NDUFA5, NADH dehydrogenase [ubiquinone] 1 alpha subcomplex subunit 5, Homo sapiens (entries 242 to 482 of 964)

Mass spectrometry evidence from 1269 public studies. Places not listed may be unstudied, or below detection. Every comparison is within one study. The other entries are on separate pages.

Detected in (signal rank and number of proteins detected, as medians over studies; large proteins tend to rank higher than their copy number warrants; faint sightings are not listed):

head and neck squamous cell carcinoma tumor	rank 1800 of 9200 (1 study)
ovarian tumor	rank 1600 of 7300 (3 studies, 1400 to 2500)
HEL92.1.7 cells	rank 1400 of 5800 (1 study)
transplanted colon organoids	rank 1300 of 4700 (1 study)
92-1 cells	rank 1000 of 2900 (1 study)
craniopharyngioma	rank 1100 of 3600 (1 study)
dental pulp stem cells	rank 1200 of 4400 (1 study)
CD8+ CAR-T cells	rank 1500 of 6400 (1 study)
brainstem organoids	rank 1000 of 3000 (1 study)
kidney endothelial cells	rank 1700 of 8500 (1 study)
diffuse intrinsic pontine glioma cells	rank 1100 of 3300 (1 study)
conventional CD4+ T cells	rank 1000 of 3000 (1 study)
SCaBER cells	rank 1400 of 5400 (1 study)
mitral valve	rank 1000 of 3000 (1 study)
SH-SY5Y cells	rank 1600 of 7100 (15 studies, middle half 940 to 2600)
KARPAS-45 cells	rank 1100 of 3400 (1 study)
liver endothelial cells	rank 1700 of 8400 (1 study)
T-ALL cells	rank 1300 of 4800 (2 studies, 620 to 2000)
lung endothelial cells	rank 1700 of 8500 (1 study)
NCI-H23 cells	rank 1400 of 5400 (2 studies, 1200 to 1600)
meningioma	rank 750 of 1600 (2 studies, 470 to 1000)
SW1990 cells	rank 1600 of 7000 (1 study)
pancreatic neuroendocrine neoplasm	rank 1600 of 7000 (1 study)
KG-1 cells	rank 1500 of 6000 (1 study)
intracellular in epithelial cells (Pseudomonas aeruginosa with Homo sapiens)	rank 1200 of 4200 (1 study)
CD34+ hematopoietic stem/progenitor cells	rank 1600 of 7000 (1 study)
brain endothelial cells	rank 1800 of 8500 (1 study)
HMy2.C1R cells	rank 1700 of 7700 (1 study)
epidermis of skin equivalent	rank 1200 of 3700 (1 study)
EA.hy926 cells	rank 1700 of 7900 (2 studies, 1200 to 2200)
hepatocyte spheroids	rank 1100 of 3200 (3 studies, 770 to 1300)
induced pluripotent stem cells	rank 1600 of 7000 (18 studies, middle half 1300 to 2300)
HEK293A cells	rank 1300 of 4400 (1 study)
DU145 cells	rank 1500 of 6200 (2 studies, 1400 to 1600)
prostate cancer cells	rank 1600 of 7100 (3 studies, 280 to 2800)
pancreatic ductal adenocarcinoma xenograft (Homo sapiens with Mus musculus)	rank 1000 of 2800 (1 study)
DKFZ-BT40 cells	rank 1500 of 5600 (1 study)
AML cells	rank 1500 of 5800 (4 studies, 720 to 2100)
A431 cells	rank 1500 of 6200 (4 studies, 730 to 2900)
placenta	rank 870 of 2000 (2 studies, 540 to 1200)
A549 cells (Homo sapiens with Simian adenovirus Y25 with Severe acute respiratory syndrome coronavirus 2)	rank 1600 of 6400 (1 study)
SD-1 cells	rank 1500 of 5700 (1 study)
colorectal tumor	rank 1200 of 4000 (5 studies, 720 to 1400)
Huh7 cells (Homo sapiens with Zika virus)	rank 830 of 1800 (1 study)
MEL202 R625G-DEG cells	rank 1700 of 7900 (1 study)
WM239A cells	rank 1700 of 7200 (1 study)
cardiac endothelial cells	rank 1800 of 8400 (1 study)
SK-N-SH cells (Homo sapiens with Japanese encephalitis virus)	rank 1100 of 3200 (1 study)
MCF10A cells	rank 1200 of 3400 (9 studies, middle half 810 to 1400)
liver	rank 1400 of 4700 (20 studies, middle half 960 to 1500)
enteroids	rank 1600 of 6300 (1 study)
kidney organoids	rank 1200 of 3800 (2 studies, 920 to 1500)
subcutaneous adipose tissue	rank 1200 of 3900 (2 studies, 1200 to 1300)
mature monocyte-derived dendritic cells (Homo sapiens with human herpesvirus 1)	rank 1200 of 3800 (1 study)
HL-60 cells	rank 1500 of 5500 (4 studies, 400 to 3500)
premotor cortex	rank 1200 of 3700 (1 study)
patient-derived glioblastoma cells	rank 1300 of 4100 (1 study)
HFF-1 cells (Homo sapiens with Monkeypox virus)	rank 1100 of 3000 (1 study)
anterior lens capsule	rank 1500 of 5500 (1 study)
OCI cells	rank 1100 of 2900 (1 study)
PLB-985 cells	rank 1500 of 5900 (1 study)
CD34+ bone marrow cells	rank 1300 of 4100 (1 study)
dermal fibroblasts	rank 1500 of 5300 (8 studies, middle half 1100 to 1900)
H9 embryonic stem cells	rank 1400 of 4600 (1 study)
U-87 MG cells	rank 1700 of 7400 (3 studies, 690 to 2200)
BEAS-2B cells	rank 1400 of 5100 (2 studies, 650 to 2300)
coronary artery endothelial cells	rank 1300 of 3900 (4 studies, 850 to 1900)
medulloblastoma	rank 1800 of 7700 (2 studies, 1400 to 2200)
colon submucosa/wall	rank 1100 of 3000 (1 study)
SK-N-BE(2) cells (Homo sapiens with Human alphaherpesvirus 3)	rank 1500 of 5600 (1 study)
breast	rank 1300 of 4200 (4 studies, 820 to 2800)
RCC4 cells	rank 1600 of 6300 (1 study)
myospheres	rank 1000 of 2500 (1 study)
intervertebral disc	rank 760 of 1400 (1 study)
VCaP cells	rank 1600 of 6300 (2 studies, 1300 to 1900)
semen	rank 870 of 1800 (1 study)
A549 cells	rank 1600 of 6200 (28 studies, middle half 1100 to 2500)
DKFZ-BT66 cells	rank 1600 of 5700 (1 study)
Jurkat cells	rank 1600 of 5900 (16 studies, middle half 1000 to 2600)
THP-1 cells (Homo sapiens with Semliki Forest virus)	rank 1400 of 4900 (1 study)
visceral adipose tissue	rank 1000 of 2400 (2 studies, 960 to 1000)
esophageal epithelium	rank 1000 of 2500 (1 study)
cerebral organoids	rank 1600 of 6100 (7 studies, 1000 to 4000)
SW1463 cells	rank 1900 of 8600 (1 study)
pancreatic tumor	rank 1500 of 5100 (4 studies, 1100 to 1700)
DAOY cells	rank 1600 of 5900 (2 studies, 1300 to 1900)
HUVEC	rank 1700 of 6500 (5 studies, 910 to 2200)
CHLA-266 cells	rank 1100 of 2700 (1 study)
SUIT-2 cells	rank 990 of 2300 (2 studies, 910 to 1100)
LM3 cells	rank 1500 of 5300 (1 study)
lentoid bodies	rank 1900 of 8700 (1 study)
MCF-7 cells	rank 1400 of 4600 (30 studies, middle half 920 to 2100)
OCI-AML3 cells	rank 1400 of 4300 (3 studies, 1200 to 1400)
HD-MB03 cells	rank 1400 of 4300 (2 studies, 1000 to 1800)
Ramos cells	rank 1600 of 5500 (4 studies, 720 to 2300)
PC-3 cells	rank 1700 of 6600 (8 studies, middle half 1600 to 1800)
iPS cells	rank 1300 of 3800 (4 studies, 900 to 1600)
22Rv1 cells	rank 1500 of 5100 (9 studies, middle half 1200 to 1700)
UPMD2 cells	rank 1200 of 3200 (1 study)
HSB-2 cells	rank 1200 of 3300 (1 study)
EOL-1 cells	rank 1600 of 5900 (1 study)
keratinocytes	rank 1400 of 4200 (5 studies, 1100 to 1800)
KGN cells	rank 1400 of 4100 (3 studies, 860 to 1500)
BJ fibroblasts	rank 1100 of 2500 (1 study)
lymphoblastoid cells	rank 1300 of 3600 (2 studies, 950 to 1600)
HPDE cells	rank 1100 of 2500 (1 study)
iPSC-derived cardiomyocyte differentiation culture	rank 1400 of 4400 (1 study)
H1944 cells	rank 1100 of 2700 (1 study)
circulating osteoprogenitor cells	rank 1100 of 2900 (1 study)
femoral artery	rank 1300 of 3600 (1 study)
Hs 766T cells	rank 1100 of 2400 (2 studies, 900 to 1200)
thyroid gland	rank 1400 of 4100 (2 studies, 1100 to 1700)
HAP1 cells	rank 1800 of 7000 (12 studies, middle half 1700 to 2100)
mesenchymal stem cells	rank 1500 of 5100 (4 studies, 1200 to 1700)
triple-negative breast cancer cells	rank 1000 of 2300 (1 study)
HFF-1 cells	rank 1500 of 4700 (4 studies, 1100 to 2300)
gingiva	rank 820 of 1400 (1 study)
T47D cells	rank 1300 of 3800 (7 studies, 610 to 3300)
pluripotent stem cells	rank 1600 of 5600 (1 study)
SKM-1 cells	rank 1700 of 6000 (1 study)
SK-N-SH cells (Homo sapiens with West Nile virus)	rank 1200 of 3200 (1 study)
monocytes	rank 1300 of 3400 (2 studies, 1100 to 1400)
QBI-293 cells	rank 1800 of 7000 (1 study)
OV81.2 cells	rank 1900 of 7200 (1 study)
1BR3-hTERT cells	rank 1900 of 7400 (1 study)
ascending colon	rank 1000 of 2300 (1 study)
kidney tubules	rank 1500 of 5000 (1 study)
stratum corneum	rank 1300 of 3500 (1 study)
KG-1a cells	rank 1700 of 6000 (1 study)
JeKo-1 cells	rank 1600 of 5500 (1 study)
A549 cells (Homo sapiens with Influenza A virus)	rank 1800 of 7100 (4 studies, 1200 to 2800)
MelJuSo cells	rank 1600 of 5000 (2 studies, 1400 to 1800)
ME-1 cells	rank 1700 of 5800 (1 study)
BLM cells	rank 1900 of 7700 (1 study)
liver spheroids	rank 1300 of 3700 (2 studies, 880 to 1800)
retinal pigment epithelium	rank 1900 of 7100 (1 study)
PSN1 cells	rank 2100 of 8900 (1 study)
THP-1 cells	rank 1500 of 4400 (15 studies, middle half 1200 to 1600)
HPAC cells	rank 1100 of 2400 (3 studies, 1000 to 1600)
CCRF-CEM cells	rank 1300 of 3600 (1 study)
CD8+ T cells	rank 990 of 2000 (2 studies, 910 to 1100)
exocrine pancreas	rank 1700 of 5800 (2 studies, 1100 to 2300)
placental villi	rank 1300 of 3200 (1 study)
blood outgrowth endothelial cells	rank 2000 of 8300 (1 study)
HFE145 cells	rank 1100 of 2400 (1 study)
MM6 cells	rank 1700 of 5900 (1 study)
NB4 cells	rank 1600 of 4900 (2 studies)
BT-20 cells	rank 1700 of 6000 (2 studies, 660 to 2800)
hTERT RPE-1 cells	rank 1900 of 7100 (3 studies, 1400 to 2100)
HEL cells	rank 1700 of 5500 (1 study)
HFFF-TERT fibroblasts (Homo sapiens with human cytomegalovirus)	rank 1900 of 7300 (1 study)
N/TERT-1 keratinocytes	rank 1900 of 6900 (1 study)
bronchoalveolar lavage fluid	rank 1500 of 4600 (1 study)
PL-21 cells	rank 1700 of 5700 (1 study)
breast tumor	rank 1400 of 3900 (4 studies, 1100 to 2900)
white matter	rank 1200 of 2600 (5 studies, 680 to 2200)
SCC-25 cells	rank 1300 of 3300 (1 study)
brain microvascular endothelial cells	rank 1600 of 4900 (5 studies, 1100 to 2600)
NUGC cells	rank 1100 of 2200 (1 study)
RS4;11 cells	rank 1700 of 5800 (1 study)
umbilical vein endothelial cells	rank 1700 of 5400 (5 studies, 860 to 2500)
bone marrow mesenchymal stromal cells	rank 1600 of 4800 (2 studies, 1200 to 1900)
H4 neuroglioma cells	rank 1300 of 3500 (1 study)
NCI-H1975 cells	rank 2000 of 7900 (1 study)
A549 cells (Homo sapiens with Human adenovirus C serotype 5)	rank 1700 of 5600 (1 study)
cultured cancer cells	rank 2100 of 8300 (1 study)
endometrium	rank 1400 of 4000 (1 study)
THP-1 macrophages	rank 1700 of 5200 (8 studies, middle half 1200 to 1900)
monocyte-derived mature dendritic cells (Homo sapiens with Human alphaherpesvirus 1)	rank 1400 of 3900 (1 study)
bone marrow mesenchymal stem cells	rank 1200 of 2900 (2 studies, 930 to 1500)
prostate	rank 1200 of 2500 (3 studies, 1000 to 1400)
MRC-5 cells (Homo sapiens with Simian adenovirus Y25 with Severe acute respiratory syndrome coronavirus 2)	rank 1800 of 5900 (1 study)
ALL-SIL cells	rank 1300 of 3300 (1 study)
SK-MEL-147 cells	rank 2100 of 8000 (1 study)
intestinal organoid monolayers (Homo sapiens with microbial community)	rank 1900 of 6300 (1 study)
HPNE cells	rank 1600 of 4900 (1 study)
skin mast cells	rank 1300 of 2900 (1 study)
Huh1 cells	rank 1800 of 5900 (2 studies, 1100 to 2500)
MO3.13 cells	rank 970 of 1700 (1 study)
P12-ICHIKAWA cells	rank 1400 of 3300 (1 study)
bronchial epithelial cells	rank 1600 of 4600 (2 studies, 1300 to 1900)
A549 cells (Homo sapiens with Severe acute respiratory syndrome coronavirus 2)	rank 1500 of 4100 (4 studies, 790 to 1900)
bone marrow plasma cells	rank 1600 of 4900 (2 studies, 200 to 3100)
iPSC-derived microglia	rank 1600 of 4800 (4 studies, 1200 to 2400)
Mono-Mac-6 cells	rank 1800 of 6000 (1 study)
AsPC-1 cells	rank 1500 of 4000 (3 studies, 1100 to 2500)
NCI-H292 cells	rank 1100 of 2000 (1 study)
A375 cells	rank 1800 of 5900 (14 studies, middle half 1400 to 2500)
T cells	rank 1400 of 3300 (4 studies, 1300 to 1700)
rectal cancer	rank 1500 of 4000 (1 study)
Panc-1 cells	rank 1800 of 5900 (7 studies, 940 to 4100)
THP-1 macrophages (Homo sapiens with Vaccinia virus)	rank 2000 of 7200 (1 study)
monocyte-derived macrophages	rank 1600 of 4300 (9 studies, middle half 1100 to 1900)
ReN-derived astrocytes	rank 1200 of 2300 (1 study)
adipocytes	rank 1500 of 3700 (2 studies, 1200 to 1800)
lung adenocarcinoma cells	rank 2000 of 7100 (2 studies, 1800 to 2300)
induced regulatory T cells	rank 1400 of 3500 (1 study)
medulloblastoma tumor	rank 2200 of 8300 (1 study)
embryonic stem cells	rank 2000 of 7100 (6 studies, 650 to 4500)
hepatic stellate cells	rank 1900 of 6400 (1 study)
1321N1 cells	rank 2500 of 11000 (1 study)
umbilical cord blood	rank 1100 of 2200 (1 study)
luminal progenitor cells	rank 1900 of 5800 (1 study)
mature monocyte-derived dendritic cells	rank 1500 of 3800 (1 study)
iPSC-derived podocytes	rank 1400 of 3400 (1 study)
cortical neurons	rank 1100 of 2200 (1 study)
BxPC-3 cells	rank 1400 of 3300 (3 studies)
Tig120 fibroblasts	rank 1400 of 3500 (1 study)
UT-7 cells	rank 1900 of 5900 (1 study)
RH36 cells	rank 1600 of 4300 (1 study)
amnion	rank 1100 of 2100 (1 study)
B-ALL cells	rank 1000 of 1800 (1 study)
ABC-1 cells	rank 1400 of 3300 (1 study)
SET-2 cells	rank 1900 of 5900 (1 study)
U251 cells	rank 1800 of 5400 (3 studies, 1600 to 4100)
ACH-3P cells	rank 1300 of 2600 (1 study)
HBEC3-KT cells	rank 1700 of 4600 (1 study)
Capan-2 cells	rank 1200 of 2400 (3 studies, 1100 to 2100)
HCA2 fibroblasts	rank 1100 of 2000 (1 study)
HCT-15 cells	rank 1900 of 5900 (2 studies, 740 to 3100)
iPSC-derived neurons	rank 2000 of 6600 (5 studies, 830 to 2500)
SK-N-SH cells (Homo sapiens with Severe acute respiratory syndrome coronavirus 2)	rank 1700 of 4600 (1 study)
RPE1 cells	rank 1500 of 3800 (4 studies, 1100 to 2000)
MFM223 and MDA-MB-231 cells	rank 2100 of 6900 (1 study)
olfactory bulb	rank 1400 of 3000 (2 studies, 610 to 2100)
MIA PaCa-2 cells	rank 1800 of 5200 (11 studies, middle half 1300 to 2200)
ML-2 cells	rank 1900 of 5800 (1 study)
cancer cell lines	rank 2100 of 6900 (2 studies, 1700 to 2500)
meibomian gland carcinoma cells	rank 1500 of 3800 (1 study)
low-grade serous ovarian carcinoma cell lines	rank 1900 of 5500 (1 study)
LOUCY cells	rank 1500 of 3600 (1 study)
bone marrow reticulocytes	rank 1000 of 1700 (1 study)
LS180 cells	rank 2600 of 11000 (1 study)
mature monocyte-derived dendritic cells (Homo sapiens with human herpesvirus 2)	rank 1600 of 3800 (1 study)
HGEK-16 gingival keratinocytes (Homo sapiens with Aggregatibacter actinomycetemcomitans)	rank 1500 of 3300 (1 study)
pluripotent stem cell-derived neurons	rank 1600 of 4100 (1 study)
brainstem	rank 1600 of 4000 (1 study)
H292 cells	rank 1000 of 1700 (1 study)
hCMEC/D3 cells	rank 1900 of 5500 (2 studies, 1200 to 2600)
Huh-7 Lunet cells	rank 1300 of 2700 (1 study)
iPSC-derived myoblasts	rank 1900 of 5700 (1 study)